Rattus norvegicus Cyth4 Cytohesin 4

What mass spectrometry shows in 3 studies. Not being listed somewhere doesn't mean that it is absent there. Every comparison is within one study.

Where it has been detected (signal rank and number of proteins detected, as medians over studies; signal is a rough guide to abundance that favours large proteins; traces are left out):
* NR8383 cells; rank 3000 of 6000 (1 study)

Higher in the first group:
* NHE6 knockout vs wild type [hippocampus of 8.5-month-old male rats]: 1.5x (n=7)
* 6 h after oleic acid vs before treatment [lung tissue of rats]: 1.5x (n=3)

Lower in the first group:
* iE-DAP (24 h) vs untreated [rat alveolar macrophage NR8383 cells]: 1.7x (n=4)